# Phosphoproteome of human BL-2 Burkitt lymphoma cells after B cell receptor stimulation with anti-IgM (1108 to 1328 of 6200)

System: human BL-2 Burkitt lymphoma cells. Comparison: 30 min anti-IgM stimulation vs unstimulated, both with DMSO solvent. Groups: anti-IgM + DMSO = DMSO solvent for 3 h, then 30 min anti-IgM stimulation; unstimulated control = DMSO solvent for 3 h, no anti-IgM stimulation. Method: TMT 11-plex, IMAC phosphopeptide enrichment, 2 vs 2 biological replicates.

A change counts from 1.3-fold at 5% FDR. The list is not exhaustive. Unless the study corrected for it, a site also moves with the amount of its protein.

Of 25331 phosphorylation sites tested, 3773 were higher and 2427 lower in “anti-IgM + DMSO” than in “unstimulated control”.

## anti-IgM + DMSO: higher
{"gene name": "RSBN1L", "residue": "T342", "accession": "Q6PCB5", "description": "Lysine-specific demethylase RSBN1L", "factor": "2.6×"}
{"gene name": "RC3H2", "residue": "S1119", "accession": "Q9HBD1", "description": "Roquin-2", "factor": "2.6×"}
{"gene name": "RCSD1", "residue": "S82", "accession": "Q6JBY9", "description": "CapZ-interacting protein", "factor": "2.6×"}
{"gene name": "DTNBP1", "residue": "S11", "accession": "Q96EV8", "description": "Dysbindin", "factor": "2.6×"}
{"gene name": "RECQL4", "residue": "S27", "accession": "O94761", "description": "ATP-dependent DNA helicase Q4", "factor": "2.6×"}
{"gene name": "AKAP1", "residue": "S151", "accession": "Q92667", "description": "A-kinase anchor protein 1, mitochondrial", "factor": "2.6×"}
{"gene name": "TEX264", "residue": "S244", "accession": "Q9Y6I9", "description": "Testis-expressed protein 264", "factor": "2.6×"}
{"gene name": "ZDHHC5", "residue": "T583", "accession": "Q9C0B5", "description": "Palmitoyltransferase ZDHHC5", "factor": "2.6×"}
{"gene name": "YOD1", "residue": "S139", "accession": "Q5VVQ6", "description": "Ubiquitin thioesterase OTU1", "factor": "2.6×"}
{"gene name": "TXNL4A", "residue": "S132", "accession": "P83876", "description": "Thioredoxin-like protein 4A", "factor": "2.6×"}
{"gene name": "NEMF", "residue": "S831", "accession": "O60524", "description": "Ribosome quality control complex subunit NEMF", "factor": "2.6×"}
{"gene name": "MARCKSL1", "residue": "S101", "accession": "P49006", "description": "MARCKS-related protein", "factor": "2.6×"}
{"gene name": "DEK", "residue": "S122", "accession": "P35659", "description": "Protein DEK", "factor": "2.6×"}
{"gene name": "HERC2", "residue": "S1601", "accession": "O95714", "description": "E3 ubiquitin-protein ligase HERC2", "factor": "2.6×"}
{"gene name": "OTULIN", "residue": "Y56", "accession": "Q96BN8", "description": "Ubiquitin thioesterase otulin", "factor": "2.6×"}
{"gene name": "NUP50", "residue": "S221", "accession": "Q9UKX7", "description": "Nuclear pore complex protein Nup50", "factor": "2.6×"}
{"gene name": "CBLB", "residue": "T678", "accession": "Q13191", "description": "E3 ubiquitin-protein ligase CBL-B", "factor": "2.6×"}
{"gene name": "ESCO2", "residue": "S223", "accession": "Q56NI9", "description": "N-acetyltransferase ESCO2", "factor": "2.6×"}
{"gene name": "MAP4K4", "residue": "S639", "accession": "O95819", "description": "Mitogen-activated protein kinase kinase kinase kinase 4", "factor": "2.6×"}
{"gene name": "UBAP2L", "residue": "S493", "accession": "Q14157", "description": "Ubiquitin-associated protein 2-like", "factor": "2.6×"}
{"gene name": "PRRC2C", "residue": "Y1971", "accession": "Q9Y520", "description": "Protein PRRC2C", "factor": "2.6×"}
{"gene name": "NSFL1C", "residue": "Y167", "accession": "Q9UNZ2", "description": "NSFL1 cofactor p47", "factor": "2.6×"}
{"gene name": "PHF2", "residue": "S625", "accession": "O75151", "description": "Lysine-specific demethylase PHF2", "factor": "2.6×"}
{"gene name": "RPGRIP1L", "residue": "T969", "accession": "Q68CZ1", "description": "Protein fantom", "factor": "2.6×"}
{"gene name": "PRRC2C", "residue": "Y2190", "accession": "Q9Y520", "description": "Protein PRRC2C", "factor": "2.6×"}
{"gene name": "KIF15", "residue": "S1141", "accession": "Q9NS87", "description": "Kinesin-like protein KIF15", "factor": "2.6×"}
{"gene name": "RAB7A", "residue": "T40", "accession": "P51149", "description": "Ras-related protein Rab-7a", "factor": "2.6×"}
{"gene name": "OGFRL1", "residue": "T413", "accession": "Q5TC84", "description": "Opioid growth factor receptor-like protein 1", "factor": "2.6×"}
{"gene name": "SF3A3", "residue": "Y479", "accession": "Q12874", "description": "Splicing factor 3A subunit 3", "factor": "2.6×"}
{"gene name": "NCOR1", "residue": "S509", "accession": "O75376", "description": "Nuclear receptor corepressor 1", "factor": "2.6×"}
{"gene name": "INTS3", "residue": "S1035", "accession": "Q68E01", "description": "Integrator complex subunit 3", "factor": "2.6×"}
{"gene name": "JPT1", "residue": "S17", "accession": "Q9UK76", "description": "Jupiter microtubule associated homolog 1", "factor": "2.6×"}
{"gene name": "NCBP1", "residue": "T21", "accession": "Q09161", "description": "Nuclear cap-binding protein subunit 1", "factor": "2.6×"}
{"gene name": "GNAI2", "residue": "S282", "accession": "P04899", "description": "Guanine nucleotide-binding protein G(i) subunit alpha-2", "factor": "2.6×"}
{"gene name": "CCDC88A", "residue": "S1462", "accession": "Q3V6T2", "description": "Girdin", "factor": "2.6×"}
{"gene name": "ZAP70", "residue": "Y492", "accession": "P43403", "description": "Tyrosine-protein kinase ZAP-70", "factor": "2.6×"}
{"gene name": "PIK3C3", "residue": "S563", "accession": "Q8NEB9", "description": "Phosphatidylinositol 3-kinase catalytic subunit type 3", "factor": "2.6×"}
{"gene name": "HYCC2", "residue": "S402", "accession": "Q8IXS8", "description": "Hyccin 2", "factor": "2.6×"}
{"gene name": "WEE1", "residue": "S307", "accession": "P30291", "description": "Wee1-like protein kinase", "factor": "2.6×"}
{"gene name": "SKA3", "residue": "Y280", "accession": "Q8IX90", "description": "Spindle and kinetochore-associated protein 3", "factor": "2.6×"}
{"gene name": "MAP4K4", "residue": "S656", "accession": "O95819", "description": "Mitogen-activated protein kinase kinase kinase kinase 4", "factor": "2.6×"}
{"gene name": "IKZF3", "residue": "Y96", "accession": "Q9UKT9", "description": "Zinc finger protein Aiolos", "factor": "2.6×"}
{"gene name": "ZFYVE16", "residue": "S815", "accession": "Q7Z3T8", "description": "Zinc finger FYVE domain-containing protein 16", "factor": "2.6×"}
{"gene name": "NOP2", "residue": "S58", "accession": "P46087", "description": "28S rRNA (cytosine(4447)-C(5))-methyltransferase", "factor": "2.6×"}
{"gene name": "PLIN5", "residue": "S203", "accession": "Q00G26", "description": "Perilipin-5", "factor": "2.6×"}
{"gene name": "TSC22D4", "residue": "S279", "accession": "Q9Y3Q8", "description": "TSC22 domain family protein 4", "factor": "2.6×"}
{"gene name": "ZBTB1", "residue": "S393", "accession": "Q9Y2K1", "description": "Zinc finger and BTB domain-containing protein 1", "factor": "2.6×"}
{"gene name": "MYH11", "residue": "S638", "accession": "P35749", "description": "Myosin-11", "factor": "2.6×"}
{"gene name": "ERF", "residue": "T526", "accession": "P50548", "description": "ETS domain-containing transcription factor ERF", "factor": "2.6×"}
{"gene name": "YTHDF2", "residue": "S394", "accession": "Q9Y5A9", "description": "YTH domain-containing family protein 2", "factor": "2.6×"}
{"gene name": "DENND1C", "residue": "T444", "accession": "Q8IV53", "description": "DENN domain-containing protein 1C", "factor": "2.6×"}
{"gene name": "ARAP1", "residue": "S1435", "accession": "Q96P48", "description": "Arf-GAP with Rho-GAP domain, ANK repeat and PH domain-containing protein 1", "factor": "2.6×"}
{"gene name": "KIF21A", "residue": "S853", "accession": "Q7Z4S6", "description": "Kinesin-like protein KIF21A", "factor": "2.6×"}
{"gene name": "TJP2", "residue": "S163", "accession": "Q9UDY2", "description": "Tight junction protein 2", "factor": "2.6×"}
{"gene name": "PIK3AP1", "residue": "S656", "accession": "Q6ZUJ8", "description": "Phosphoinositide 3-kinase adapter protein 1", "factor": "2.6×"}
{"gene name": "PPP1R12A", "residue": "S526", "accession": "O14974", "description": "Protein phosphatase 1 regulatory subunit 12A", "factor": "2.6×"}
{"gene name": "TRIM28", "residue": "S471", "accession": "Q13263", "description": "Transcription intermediary factor 1-beta", "factor": "2.6×"}
{"gene name": "HPS4", "residue": "S272", "accession": "Q9NQG7", "description": "BLOC-3 complex member HPS4", "factor": "2.6×"}
{"gene name": "MAP4K1", "residue": "T355", "accession": "Q92918", "description": "Mitogen-activated protein kinase kinase kinase kinase 1", "factor": "2.6×"}
{"gene name": "SH3KBP1", "residue": "S482", "accession": "Q96B97", "description": "SH3 domain-containing kinase-binding protein 1", "factor": "2.6×"}
{"gene name": "SETD5", "residue": "S590", "accession": "Q9C0A6", "description": "Histone-lysine N-methyltransferase SETD5", "factor": "2.6×"}
{"gene name": "NFKB2", "residue": "S161", "accession": "Q00653", "description": "Nuclear factor NF-kappa-B p100 subunit", "factor": "2.6×"}
{"gene name": "PCM1", "residue": "Y1947", "accession": "Q15154", "description": "Pericentriolar material 1 protein", "factor": "2.6×"}
{"gene name": "CEP152", "residue": "S1455", "accession": "O94986", "description": "Centrosomal protein of 152 kDa", "factor": "2.5×"}
{"gene name": "ARHGEF26", "residue": "S340", "accession": "Q96DR7", "description": "Rho guanine nucleotide exchange factor 26", "factor": "2.5×"}
{"gene name": "CD79B", "residue": "S221", "accession": "P40259", "description": "B-cell antigen receptor complex-associated protein beta chain", "factor": "2.5×"}
{"gene name": "INPPL1", "residue": "S397", "accession": "O15357", "description": "Phosphatidylinositol 3,4,5-trisphosphate 5-phosphatase 2", "factor": "2.5×"}
{"gene name": "NUP153", "residue": "S614", "accession": "P49790", "description": "Nuclear pore complex protein Nup153", "factor": "2.5×"}
{"gene name": "TNKS1BP1", "residue": "T131", "accession": "Q9C0C2", "description": "182 kDa tankyrase-1-binding protein", "factor": "2.5×"}
{"gene name": "PTPN7", "residue": "T66", "accession": "P35236", "description": "Tyrosine-protein phosphatase non-receptor type 7", "factor": "2.5×"}
{"gene name": "CALM3", "residue": "Y100", "accession": "P0DP25", "description": "Calmodulin-3", "factor": "2.5×"}
{"gene name": "PLCG1", "residue": "S1248", "accession": "P19174", "description": "1-phosphatidylinositol 4,5-bisphosphate phosphodiesterase gamma-1", "factor": "2.5×"}
{"gene name": "ARK2N", "residue": "S66", "accession": "Q96B23", "description": "Protein ARK2N", "factor": "2.5×"}
{"gene name": "GAB1", "residue": "Y406", "accession": "Q13480", "description": "GRB2-associated-binding protein 1", "factor": "2.5×"}
{"gene name": "PPP1R15A", "residue": "S143", "accession": "O75807", "description": "Protein phosphatase 1 regulatory subunit 15A", "factor": "2.5×"}
{"gene name": "CNNM3", "residue": "S467", "accession": "Q8NE01", "description": "Metal transporter CNNM3", "factor": "2.5×"}
{"gene name": "AFDN", "residue": "S1799", "accession": "P55196", "description": "Afadin", "factor": "2.5×"}
{"gene name": "NFIL3", "residue": "S353", "accession": "Q16649", "description": "Nuclear factor interleukin-3-regulated protein", "factor": "2.5×"}
{"gene name": "EEF1B2", "residue": "S68", "accession": "P24534", "description": "Elongation factor 1-beta", "factor": "2.5×"}
{"gene name": "TAOK2", "residue": "S9", "accession": "Q9UL54", "description": "Serine/threonine-protein kinase TAO2", "factor": "2.5×"}
{"gene name": "RPS10", "residue": "Y127", "accession": "P46783", "description": "Small ribosomal subunit protein eS10", "factor": "2.5×"}
{"gene name": "BPTF", "residue": "S1310", "accession": "Q12830", "description": "Nucleosome-remodeling factor subunit BPTF", "factor": "2.5×"}
{"gene name": "MCMBP", "residue": "S167", "accession": "Q9BTE3", "description": "Mini-chromosome maintenance complex-binding protein", "factor": "2.5×"}
{"gene name": "MTDH", "residue": "S311", "accession": "Q86UE4", "description": "Protein LYRIC", "factor": "2.5×"}
{"gene name": "RANBP2", "residue": "Y2003", "accession": "P49792", "description": "E3 SUMO-protein ligase RanBP2", "factor": "2.5×"}
{"gene name": "MRTFB", "residue": "S209", "accession": "Q9ULH7", "description": "Myocardin-related transcription factor B", "factor": "2.5×"}
{"gene name": "TACC1", "residue": "S287", "accession": "O75410", "description": "Transforming acidic coiled-coil-containing protein 1", "factor": "2.5×"}
{"gene name": "AVL9", "residue": "S254", "accession": "Q8NBF6", "description": "Late secretory pathway protein AVL9 homolog", "factor": "2.5×"}
{"gene name": "PIK3CD", "residue": "S1026", "accession": "O00329", "description": "Phosphatidylinositol 4,5-bisphosphate 3-kinase catalytic subunit delta isoform", "factor": "2.5×"}
{"gene name": "MAP3K3", "residue": "S337", "accession": "Q99759", "description": "Mitogen-activated protein kinase kinase kinase 3", "factor": "2.5×"}
{"gene name": "MSN", "residue": "S384", "accession": "P26038", "description": "Moesin", "factor": "2.5×"}
{"gene name": "DCK", "residue": "S11", "accession": "P27707", "description": "Deoxycytidine kinase", "factor": "2.5×"}
{"gene name": "CAMKK2", "residue": "S511", "accession": "Q96RR4", "description": "Calcium/calmodulin-dependent protein kinase kinase 2", "factor": "2.5×"}
{"gene name": "UFD1", "residue": "S129", "accession": "Q92890", "description": "Ubiquitin recognition factor in ER-associated degradation protein 1", "factor": "2.5×"}
{"gene name": "TCF25", "residue": "S602", "accession": "Q9BQ70", "description": "Ribosome quality control complex subunit TCF25", "factor": "2.5×"}
{"gene name": "TARS3", "residue": "S453", "accession": "A2RTX5", "description": "Threonine--tRNA ligase 2, cytoplasmic", "factor": "2.5×"}
{"gene name": "ABL1", "residue": "S720", "accession": "P00519", "description": "Tyrosine-protein kinase ABL1", "factor": "2.5×"}
{"gene name": "HECTD1", "residue": "S1384", "accession": "Q9ULT8", "description": "E3 ubiquitin-protein ligase HECTD1", "factor": "2.5×"}
{"gene name": "MACC1", "residue": "S515", "accession": "Q6ZN28", "description": "Metastasis-associated in colon cancer protein 1", "factor": "2.5×"}
{"gene name": "ANP32E", "residue": "Y235", "accession": "Q9BTT0", "description": "Acidic leucine-rich nuclear phosphoprotein 32 family member E", "factor": "2.5×"}
{"gene name": "BLNK", "residue": "T152", "accession": "Q8WV28", "description": "B-cell linker protein", "factor": "2.5×"}
{"gene name": "CDC42EP3", "residue": "S144", "accession": "Q9UKI2", "description": "Cdc42 effector protein 3", "factor": "2.5×"}
{"gene name": "NUP214", "residue": "S646", "accession": "P35658", "description": "Nuclear pore complex protein Nup214", "factor": "2.5×"}
{"gene name": "ZYX", "residue": "S344", "accession": "Q15942", "description": "Zyxin", "factor": "2.5×"}
{"gene name": "SERBP1", "residue": "S338", "accession": "Q8NC51", "description": "SERPINE1 mRNA-binding protein 1", "factor": "2.5×"}
{"gene name": "YBX1", "residue": "T108", "accession": "P67809", "description": "Y-box-binding protein 1", "factor": "2.5×"}
{"gene name": "RAB5A", "residue": "S193", "accession": "P20339", "description": "Ras-related protein Rab-5A", "factor": "2.5×"}
{"gene name": "KIF18B", "residue": "S633", "accession": "Q86Y91", "description": "Kinesin-like protein KIF18B", "factor": "2.5×"}
{"gene name": "CDK13", "residue": "S260", "accession": "Q14004", "description": "Cyclin-dependent kinase 13", "factor": "2.5×"}
{"gene name": "FAM111B", "residue": "S51", "accession": "Q6SJ93", "description": "Serine protease FAM111B", "factor": "2.5×"}

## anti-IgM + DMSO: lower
{"symbol": "ZNF800", "residue": "S647", "protein id": "Q2TB10", "description": "Zinc finger protein 800", "factor": "2.2×"}
{"symbol": "MTA3", "residue": "T556", "protein id": "Q9BTC8", "description": "Metastasis-associated protein MTA3", "factor": "2.2×"}
{"symbol": "CENPF", "residue": "S3083", "protein id": "P49454", "description": "Centromere protein F", "factor": "2.2×"}
{"symbol": "RSBN1L", "residue": "S41", "protein id": "Q6PCB5", "description": "Lysine-specific demethylase RSBN1L", "factor": "2.2×"}
{"symbol": "NONO", "residue": "T15", "protein id": "Q15233", "description": "Non-POU domain-containing octamer-binding protein", "factor": "2.2×"}
{"symbol": "REPIN1", "residue": "T510", "protein id": "Q9BWE0", "description": "DNA-binding protein REPIN1", "factor": "2.2×"}
{"symbol": "ZKSCAN8", "residue": "S197", "protein id": "Q15776", "description": "Zinc finger protein with KRAB and SCAN domains 8", "factor": "2.2×"}
{"symbol": "CCDC88C", "residue": "T1954", "protein id": "Q9P219", "description": "Protein Daple", "factor": "2.2×"}
{"symbol": "KMT5A", "residue": "S100", "protein id": "Q9NQR1", "description": "N-lysine methyltransferase KMT5A", "factor": "2.2×"}
{"symbol": "NUDCD3", "residue": "S340", "protein id": "Q8IVD9", "description": "NudC domain-containing protein 3", "factor": "2.2×"}
{"symbol": "ARHGAP25", "residue": "S471", "protein id": "P42331", "description": "Rho GTPase-activating protein 25", "factor": "2.2×"}
{"symbol": "MTDH", "residue": "S568", "protein id": "Q86UE4", "description": "Protein LYRIC", "factor": "2.2×"}
{"symbol": "ANKRD17", "residue": "S1631", "protein id": "O75179", "description": "Ankyrin repeat domain-containing protein 17", "factor": "2.2×"}
{"symbol": "DYNC1LI1", "residue": "S405", "protein id": "Q9Y6G9", "description": "Cytoplasmic dynein 1 light intermediate chain 1", "factor": "2.2×"}
{"symbol": "KIF14", "residue": "S298", "protein id": "Q15058", "description": "Kinesin-like protein KIF14", "factor": "2.2×"}
{"symbol": "TBC1D4", "residue": "S591", "protein id": "O60343", "description": "TBC1 domain family member 4", "factor": "2.2×"}
{"symbol": "PLEKHO1", "residue": "S271", "protein id": "Q53GL0", "description": "Pleckstrin homology domain-containing family O member 1", "factor": "2.2×"}
{"symbol": "PNN", "residue": "S692", "protein id": "Q9H307", "description": "Pinin", "factor": "2.2×"}
{"symbol": "TOP2B", "residue": "S1236", "protein id": "Q02880", "description": "DNA topoisomerase 2-beta", "factor": "2.2×"}
{"symbol": "TAOK3", "residue": "S572", "protein id": "Q9H2K8", "description": "Serine/threonine-protein kinase TAO3", "factor": "2.2×"}
{"symbol": "STK10", "residue": "T459", "protein id": "O94804", "description": "Serine/threonine-protein kinase 10", "factor": "2.2×"}
{"symbol": "CD2AP", "residue": "T565", "protein id": "Q9Y5K6", "description": "CD2-associated protein", "factor": "2.2×"}
{"symbol": "ZSCAN5B", "residue": "T434", "protein id": "A6NJL1", "description": "Zinc finger and SCAN domain-containing protein 5B", "factor": "2.2×"}
{"symbol": "DTL", "residue": "S425 and/or S428", "protein id": "Q9NZJ0", "description": "Denticleless protein homolog", "factor": "2.2×"}
{"symbol": "RSF1", "residue": "S397", "protein id": "Q96T23", "description": "Remodeling and spacing factor 1", "factor": "2.2×"}
{"symbol": "TOPBP1", "residue": "S888", "protein id": "Q92547", "description": "DNA topoisomerase 2-binding protein 1", "factor": "2.2×"}
{"symbol": "ATAD5", "residue": "S44", "protein id": "Q96QE3", "description": "ATPase family AAA domain-containing protein 5", "factor": "2.2×"}
{"symbol": "GNL3L", "residue": "S543", "protein id": "Q9NVN8", "description": "Guanine nucleotide-binding protein-like 3-like protein", "factor": "2.2×"}
{"symbol": "MYO9A", "residue": "S1610", "protein id": "B2RTY4", "description": "Unconventional myosin-IXa", "factor": "2.2×"}
{"symbol": "MKI67", "residue": "S1496", "protein id": "P46013", "description": "Proliferation marker protein Ki-67", "factor": "2.2×"}
{"symbol": "CENPV", "residue": "S129", "protein id": "Q7Z7K6", "description": "Centromere protein V", "factor": "2.2×"}
{"symbol": "LEMD3", "residue": "S402", "protein id": "Q9Y2U8", "description": "Inner nuclear membrane protein Man1", "factor": "2.2×"}
{"symbol": "TMEM245", "residue": "T36", "protein id": "Q9H330", "description": "Transmembrane protein 245", "factor": "2.2×"}
{"symbol": "MKI67", "residue": "S1546", "protein id": "P46013", "description": "Proliferation marker protein Ki-67", "factor": "2.2×"}
{"symbol": "ANKLE2", "residue": "S875", "protein id": "Q86XL3", "description": "Ankyrin repeat and LEM domain-containing protein 2", "factor": "2.2×"}
{"symbol": "H1-4", "residue": "T146", "protein id": "P10412", "description": "Histone H1.4", "factor": "2.2×"}
{"symbol": "NEPRO", "residue": "S265", "protein id": "Q6NW34", "description": "Nucleolus and neural progenitor protein", "factor": "2.2×"}
{"symbol": "DCAF1", "residue": "S251", "protein id": "Q9Y4B6", "description": "DDB1- and CUL4-associated factor 1", "factor": "2.2×"}
{"symbol": "MTA1", "residue": "S576", "protein id": "Q13330", "description": "Metastasis-associated protein MTA1", "factor": "2.2×"}
{"symbol": "TAF3", "residue": "S518", "protein id": "Q5VWG9", "description": "Transcription initiation factor TFIID subunit 3", "factor": "2.2×"}
{"symbol": "NCOR1", "residue": "S1263", "protein id": "O75376", "description": "Nuclear receptor corepressor 1", "factor": "2.2×"}
{"symbol": "PCLAF", "residue": "S72", "protein id": "Q15004", "description": "PCNA-associated factor", "factor": "2.2×"}
{"symbol": "ARHGAP1", "residue": "S223", "protein id": "Q07960", "description": "Rho GTPase-activating protein 1", "factor": "2.2×"}
{"symbol": "HMGA1", "residue": "T53", "protein id": "P17096", "description": "High mobility group protein HMG-I/HMG-Y", "factor": "2.1×"}
{"symbol": "ABI1", "residue": "S216", "protein id": "Q8IZP0", "description": "Abl interactor 1", "factor": "2.1×"}
{"symbol": "DLGAP5", "residue": "T344", "protein id": "Q15398", "description": "Disks large-associated protein 5", "factor": "2.1×"}
{"symbol": "LMO7", "residue": "S1586", "protein id": "Q8WWI1", "description": "LIM domain only protein 7", "factor": "2.1×"}
{"symbol": "SURF6", "residue": "T229", "protein id": "O75683", "description": "Surfeit locus protein 6", "factor": "2.1×"}
{"symbol": "ABLIM1", "residue": "S450", "protein id": "O14639", "description": "Actin-binding LIM protein 1", "factor": "2.1×"}
{"symbol": "ARHGAP45", "residue": "S69", "protein id": "Q92619", "description": "Rho GTPase-activating protein 45", "factor": "2.1×"}
{"symbol": "HIVEP1", "residue": "S479", "protein id": "P15822", "description": "Zinc finger protein 40", "factor": "2.1×"}
{"symbol": "PRRC2A", "residue": "S2036", "protein id": "P48634", "description": "Protein PRRC2A", "factor": "2.1×"}
{"symbol": "UHRF1", "residue": "S657 and/or S661", "protein id": "Q96T88", "description": "E3 ubiquitin-protein ligase UHRF1", "factor": "2.1×"}
{"symbol": "NUFIP2", "residue": "T219", "protein id": "Q7Z417", "description": "FMR1-interacting protein NUFIP2", "factor": "2.1×"}
{"symbol": "DENND1B", "residue": "S652", "protein id": "Q6P3S1", "description": "DENN domain-containing protein 1B", "factor": "2.1×"}
{"symbol": "NCOA7", "residue": "S89", "protein id": "Q8NI08", "description": "Nuclear receptor coactivator 7", "factor": "2.1×"}
{"symbol": "SMCHD1", "residue": "T1962", "protein id": "A6NHR9", "description": "Structural maintenance of chromosomes flexible hinge domain-containing protein 1", "factor": "2.1×"}
{"symbol": "NOPCHAP1", "residue": "S178", "protein id": "Q8N5I9", "description": "NOP protein chaperone 1", "factor": "2.1×"}
{"symbol": "PSMA4", "residue": "S13", "protein id": "P25789", "description": "Proteasome subunit alpha type-4", "factor": "2.1×"}
{"symbol": "ANKLE2", "residue": "S512", "protein id": "Q86XL3", "description": "Ankyrin repeat and LEM domain-containing protein 2", "factor": "2.1×"}
{"symbol": "FAM76B", "residue": "T215", "protein id": "Q5HYJ3", "description": "Protein FAM76B", "factor": "2.1×"}
{"symbol": "TP53BP2", "residue": "S481", "protein id": "Q13625", "description": "Apoptosis-stimulating of p53 protein 2", "factor": "2.1×"}
{"symbol": "ZNF385C", "residue": "S69", "protein id": "Q66K41", "description": "Zinc finger protein 385C", "factor": "2.1×"}
{"symbol": "MICALL1", "residue": "S644", "protein id": "Q8N3F8", "description": "MICAL-like protein 1", "factor": "2.1×"}
{"symbol": "CNOT2", "residue": "T93", "protein id": "Q9NZN8", "description": "CCR4-NOT transcription complex subunit 2", "factor": "2.1×"}
{"symbol": "PRRC2B", "residue": "S1843", "protein id": "Q5JSZ5", "description": "Protein PRRC2B", "factor": "2.1×"}
{"symbol": "MKI67", "residue": "T1335", "protein id": "P46013", "description": "Proliferation marker protein Ki-67", "factor": "2.1×"}
{"symbol": "OSTF1", "residue": "S213", "protein id": "Q92882", "description": "Osteoclast-stimulating factor 1", "factor": "2.1×"}
{"symbol": "TRIP12", "residue": "S127", "protein id": "Q14669", "description": "E3 ubiquitin-protein ligase TRIP12", "factor": "2.1×"}
{"symbol": "MCM4", "residue": "T23", "protein id": "P33991", "description": "DNA replication licensing factor MCM4", "factor": "2.1×"}
{"symbol": "NCAPD3", "residue": "S1348", "protein id": "P42695", "description": "Condensin-2 complex subunit D3", "factor": "2.1×"}
{"symbol": "RANBP2", "residue": "T1761", "protein id": "P49792", "description": "E3 SUMO-protein ligase RanBP2", "factor": "2.1×"}
{"symbol": "ANKS1A", "residue": "S589", "protein id": "Q92625", "description": "Ankyrin repeat and SAM domain-containing protein 1A", "factor": "2.1×"}
{"symbol": "NUFIP2", "residue": "S214", "protein id": "Q7Z417", "description": "FMR1-interacting protein NUFIP2", "factor": "2.1×"}
{"symbol": "ZC3H4", "residue": "T1210", "protein id": "Q9UPT8", "description": "Zinc finger CCCH domain-containing protein 4", "factor": "2.1×"}
{"symbol": "REPIN1", "residue": "S27", "protein id": "Q9BWE0", "description": "DNA-binding protein REPIN1", "factor": "2.1×"}
{"symbol": "ZNF800", "residue": "S595", "protein id": "Q2TB10", "description": "Zinc finger protein 800", "factor": "2.1×"}
{"symbol": "MTA1", "residue": "T564", "protein id": "Q13330", "description": "Metastasis-associated protein MTA1", "factor": "2.1×"}
{"symbol": "ITGB3BP", "residue": "S60", "protein id": "Q13352", "description": "Centromere protein R", "factor": "2.1×"}
{"symbol": "MYCBP2", "residue": "S2985", "protein id": "O75592", "description": "E3 ubiquitin-protein ligase MYCBP2", "factor": "2.1×"}
{"symbol": "FRMD8", "residue": "S411", "protein id": "Q9BZ67", "description": "FERM domain-containing protein 8", "factor": "2.1×"}
{"symbol": "NCOA7", "residue": "S384", "protein id": "Q8NI08", "description": "Nuclear receptor coactivator 7", "factor": "2.1×"}
{"symbol": "SLAIN2", "residue": "S63", "protein id": "Q9P270", "description": "SLAIN motif-containing protein 2", "factor": "2.1×"}
{"symbol": "PAG1", "residue": "S171", "protein id": "Q9NWQ8", "description": "Phosphoprotein associated with glycosphingolipid-enriched microdomains 1", "factor": "2.1×"}
{"symbol": "C2CD5", "residue": "S661", "protein id": "Q86YS7", "description": "C2 domain-containing protein 5", "factor": "2.1×"}
{"symbol": "TEF", "residue": "S32", "protein id": "Q10587", "description": "Thyrotroph embryonic factor", "factor": "2.1×"}
{"symbol": "CTDSPL2", "residue": "T60", "protein id": "Q05D32", "description": "CTD small phosphatase-like protein 2", "factor": "2.1×"}
{"symbol": "UBN1", "residue": "S821", "protein id": "Q9NPG3", "description": "Ubinuclein-1", "factor": "2.1×"}
{"symbol": "MPHOSPH8", "residue": "T454", "protein id": "Q99549", "description": "M-phase phosphoprotein 8", "factor": "2.1×"}
{"symbol": "CTNNAL1", "residue": "S538", "protein id": "Q9UBT7", "description": "Alpha-catulin", "factor": "2.1×"}
{"symbol": "SLAIN2", "residue": "S234", "protein id": "Q9P270", "description": "SLAIN motif-containing protein 2", "factor": "2.1×"}
{"symbol": "ASPM", "residue": "S605", "protein id": "Q8IZT6", "description": "Abnormal spindle-like microcephaly-associated protein", "factor": "2.1×"}
{"symbol": "NKRF", "residue": "S572", "protein id": "O15226", "description": "NF-kappa-B-repressing factor", "factor": "2.1×"}
{"symbol": "FMNL1", "residue": "S184", "protein id": "O95466", "description": "Formin-like protein 1", "factor": "2.1×"}
{"symbol": "ANKRD54", "residue": "S58 and/or S63", "protein id": "Q6NXT1", "description": "Ankyrin repeat domain-containing protein 54", "factor": "2.1×"}
{"symbol": "SMARCC2", "residue": "T322", "protein id": "Q8TAQ2", "description": "SWI/SNF complex subunit SMARCC2", "factor": "2.1×"}
{"symbol": "WBP11", "residue": "S181", "protein id": "Q9Y2W2", "description": "WW domain-binding protein 11", "factor": "2.1×"}
{"symbol": "RHBDF2", "residue": "S90", "protein id": "Q6PJF5", "description": "Inactive rhomboid protein 2", "factor": "2.1×"}
{"symbol": "PPP4R3A", "residue": "S780", "protein id": "Q6IN85", "description": "Serine/threonine-protein phosphatase 4 regulatory subunit 3A", "factor": "2.1×"}
{"symbol": "PIKFYVE", "residue": "S1754", "protein id": "Q9Y2I7", "description": "1-phosphatidylinositol 3-phosphate 5-kinase", "factor": "2.1×"}
{"symbol": "MAST3", "residue": "S782", "protein id": "O60307", "description": "Microtubule-associated serine/threonine-protein kinase 3", "factor": "2.1×"}
{"symbol": "KIZ", "residue": "S623", "protein id": "Q2M2Z5", "description": "Centrosomal protein kizuna", "factor": "2.1×"}
{"symbol": "PARG", "residue": "S286", "protein id": "Q86W56", "description": "Poly(ADP-ribose) glycohydrolase", "factor": "2.1×"}
{"symbol": "DNTTIP1", "residue": "S161", "protein id": "Q9H147", "description": "Deoxynucleotidyltransferase terminal-interacting protein 1", "factor": "2.1×"}
{"symbol": "RRP15", "residue": "S206", "protein id": "Q9Y3B9", "description": "RRP15-like protein", "factor": "2.1×"}
{"symbol": "ZNF318", "residue": "T842", "protein id": "Q5VUA4", "description": "Zinc finger protein 318", "factor": "2.1×"}
{"symbol": "ORC3", "residue": "S23", "protein id": "Q9UBD5", "description": "Origin recognition complex subunit 3", "factor": "2.1×"}
{"symbol": "SRRM2", "residue": "S1693", "protein id": "Q9UQ35", "description": "Serine/arginine repetitive matrix protein 2", "factor": "2.1×"}
{"symbol": "MARK3", "residue": "S400", "protein id": "P27448", "description": "MAP/microtubule affinity-regulating kinase 3", "factor": "2.1×"}
{"symbol": "NSD1", "residue": "S822", "protein id": "Q96L73", "description": "Histone-lysine N-methyltransferase, H3 lysine-36 specific", "factor": "2.1×"}
{"symbol": "CCDC97", "residue": "T31", "protein id": "Q96F63", "description": "Coiled-coil domain-containing protein 97", "factor": "2.1×"}